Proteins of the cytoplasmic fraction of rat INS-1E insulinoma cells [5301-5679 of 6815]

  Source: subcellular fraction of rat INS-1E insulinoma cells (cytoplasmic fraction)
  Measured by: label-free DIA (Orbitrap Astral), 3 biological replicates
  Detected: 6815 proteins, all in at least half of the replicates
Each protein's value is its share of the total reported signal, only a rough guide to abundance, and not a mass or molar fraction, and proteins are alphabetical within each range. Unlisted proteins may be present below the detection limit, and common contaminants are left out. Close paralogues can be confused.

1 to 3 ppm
2610008E11Rikl; Ig-like domain-containing protein (A0ABK0LXE8); Aatf; Aatk; Abcc3; Adgrg1; Aebp2; Afg2b; Afm; Alcam; Amer2; Anapc11; Ankle1; Ankrd16; Arhgef28; Arhgef3; Arhgef37; Armcx4; Asb7; Atg4c; Atp2b4; Atp9b; B9d2.
Bach1; Bap1; Bbs5; Bcl2; Bcl2l2; Bet1; Birc2; Bmp2k; Brd8; Brip1; Btg3; Bub1; C10h5orf15; C17h5orf24; C1d; C1galt1c1; Cacfd1; Carns1; Ccdc9b; Ccser1; Cdca5; Cdk13; Cdk17.
Cenpm; Cep120; Cep135; Cep350; Cep57l1; Cep72; Chd8; Clic2; Clmn; Commd1; Commd6; Copz2; Cpeb3; Cpne8; Cr1l; Cradd; Csdc2; Csnk1e; Cspp1; Cxadr; Dact2; Dcakd; Dhx33.
Dlg5; Dnajb12; Dnajc12; Dpy30; E2f3; Ech1; Eif4e3; Elf2; Elmo1; Eloa; Emsy; Enpp4; Entr1; Ep300; Ep400; Epb41l4a; Epdr1; Erc2; Ercc3; Ercc6; Erlec1; Errfi1; Ess2.
Esyt2; Etv1; Fam110a; Fam167a; Fam177a1; Fam193a; Fam76a; Fam83d; Fanca; Farp2; Fbxl4; Fbxw4; Fcho1; Fdft1; Fgfr1op2; Foxk2; Fsip1; Fzr1; Gem; Gemin6; Gins2; Glipr2; Gmeb1.
Gnai1; Golm2; Gosr1; Gosr2; Gpalpp1; Gpkow; Gprc5c; Gsdmd; Gtpbp6; Gulp1; Hivep1; Hmbox1; Hmg20b; Hmox2; Hnf4a; Hoxc10; Inpp5a; Ints15; Irgm; Itgav; Itpr1; Itprid2; Kat14.
Kat5; Kctd9; Kdm1b; Kdm6a; Kif14; Kif18b; Kifc1; Kiz; Klhl15; Klhl7; Kpna5; Lancl3; Ldaf1; Ldlr; Limd1; Lin54; Lin9; Lins1; Lmbrd1; LOC134486765; Lonp2; Lrrc4b; Lrrcc1.
Lsg1; Ltbp3; Lzts1; Manba; Mapkapk5; Med13; Med14; Med16; Med17; Med27; Med4; Men1; Mettl4; Mib2; Midn; Mindy2; Mkrn1; Mllt1; Mob3a; Mob3c; Mocos; Mpdz; Mtmr4.
N4bp2; N6amt1; Naa38; Naa80; Nadk2; Naf1; Nbn; Ncaph2; Ncoa4; Nectin3; Neil1; Nek4; Neurod1; Nfat5; Nhp2; Nipal3; Nlrp1b; Nop10; Nopchap1; Nptx1; Nptxr; Nr1h2; Nr2c1.
Nrxn1; Odf2; Pals1; Patj; Pcyox1l; Pde3a; Peli1; Per1; Pex6; Phf1; Phip; Phykpl; Pias4; Pibf1; Pigs; Pip4p1; Pip5k1a; Plin3; Plpp1; Plxna1; Pml; Pnpla8; Pnpt1.
Polr3g; Polr3h; Prdm10; Prickle1; Pros1; Ptgr1; Ptpn1; Ptpn3; Qser1; R3hcc1l; Rab19; Rad51ap1; Rad54l2; Rapgef5; Rassf7; Rbm28; Rbm33; Rbm7; Rbmx2; Rcn2; Reep1; Reep2; Rer1.
Resp18; Retreg3; Rfesd; Rif1; Rilpl2; Rnaseh2c; Rnaset2; Rnf126; Rnf138; Rnf34; Robo2; Rph3al; Rras2; Rrp9; Rsf1; Rspry1; Rtel1; Rtn1; Runx1; Rusc2; S100a10; Sap30; Sdccag8.
Sde2; Sdf4; Sel1l3; Senp5; Sfswap; Siae; Slc25a25; Slc29a4; Slc35e1; Slc38a4; Slc39a10; Slc4a2; Sox9; Spa17; Spata2; Spata2L; Spock3; Spryd3; Ssx2ip; St14; St3gal1; Stk17b; Sugp1.
Svop; Tada3; Taf10; Taf12; Taf4b; Taf9b; Tanc1; Tatdn2; Tbc1d12; Tbc1d9; Tbl1xr1; Tbl3; Tcf12; Tchp; Tent4b; Tgs1; Thyn1; Tlk1; Tlnrd1; Tmem181; Tmem184a; Tmem30a; Tmem70.
Tnfaip8; Tnrc6c; Tonsl; Top3a; Tp53inp2; Trim41; Trnau1ap; Troap; Tsc22d3; Tsga10; Tspan6; Tspyl1; Tsr3; Ube2f; Usp20; Usp3; Usp48; Utp18; Utp25; Uxs1; Vash1; Vdr; Vegfa.
Vldlr; Vps72; Whr1; Wtap; Wtip; Xrcc1; Yae1; Yif1b; Yipf2; Yipf5; Yju2; Zbtb21; Zdhhc6; Zfand2b; Zfp219; Zfp26; Zfp266; Zfp275; Zfp281; Zfp334; Zfp37; Zfp507; Zfp618.
Zfp654; Zfpm1; Zfpm2; Zhx1; Zmat2; Zmym2; Znf260; Znf624l; Zscan26; Zswim3; Zup1.